PF3D7_1438900, Thioredoxin peroxidase 1, Plasmodium falciparum

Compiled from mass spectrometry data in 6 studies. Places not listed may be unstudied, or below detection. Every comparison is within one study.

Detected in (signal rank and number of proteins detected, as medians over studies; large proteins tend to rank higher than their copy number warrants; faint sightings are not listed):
  stage V gametocytes; no. 33 of 2300 (1 study)
  cultured cells; no. 120 of 4100 (1 study)
  gametocytes; no. 160 of 4300 (1 study)
  cultured cells (Plasmodium falciparum with Homo sapiens); no. 190 of 2500 (1 study)

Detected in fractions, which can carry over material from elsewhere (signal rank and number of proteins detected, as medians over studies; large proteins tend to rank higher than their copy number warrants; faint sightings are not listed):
  gametocytes, 25-35% sucrose fraction; no. 70 of 1600 (1 study)
  gametocytes, 45-60% sucrose fraction; no. 88 of 1700 (1 study)
  gametocytes, 35-45% sucrose fraction; no. 120 of 1700 (1 study)

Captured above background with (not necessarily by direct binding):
  probe pull-downs from saponin-freed Plasmodium falciparum 3D7 blood-stage parasites | probe 1590 pull-down vs DMSO control | quantified only in probe 1590 (n=3)
  probe pull-downs from saponin-freed Plasmodium falciparum 3D7 blood-stage parasites | probe 1591 pull-down vs DMSO control | quantified only in probe 1591 (n=3)
  anti-HA immunoprecipitates from Plasmodium falciparum DiCre clone II3 parasites in human erythrocytes at 16 h post-invasion | PfAP2-P-3HA pull-down vs control pull-down | 4.2-fold (n=3)